TG 8:0_12:0_12:0

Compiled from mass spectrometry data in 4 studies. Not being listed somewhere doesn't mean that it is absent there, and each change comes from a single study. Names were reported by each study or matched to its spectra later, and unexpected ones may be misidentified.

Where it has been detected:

• pons (Mus musculus); 2 studies
• thalamus (Mus musculus); 2 studies
• stool (Homo sapiens); 1 study
• superior frontal grey matter (Homo sapiens); 1 study
• superior frontal white matter (Homo sapiens); 1 study
• superior parietal grey matter (Homo sapiens); 1 study
• superior parietal white matter (Homo sapiens); 1 study
• medulla (Mus musculus); 1 study
• midbrain (Mus musculus); 1 study
• olfactory bulb (Mus musculus); 1 study
• basal ganglia (Mus musculus); 1 study